# Triticum aestivum LOC123122702 (MBD domain-containing protein)

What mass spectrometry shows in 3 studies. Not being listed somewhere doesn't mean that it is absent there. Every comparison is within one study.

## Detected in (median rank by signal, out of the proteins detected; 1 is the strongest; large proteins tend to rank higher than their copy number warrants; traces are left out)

root [no. 690 of 6100 (1 study)]
wheat flour [no. 920 of 1900 (1 study)]
leaf [no. 1600 of 4100 (1 study)]

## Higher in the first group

drought (20% PEG-6000, 8 days) vs control — leaves of hydroponically grown wheat seedlings (cultivar Leningradskaya 6) — 1.4-fold (n=3)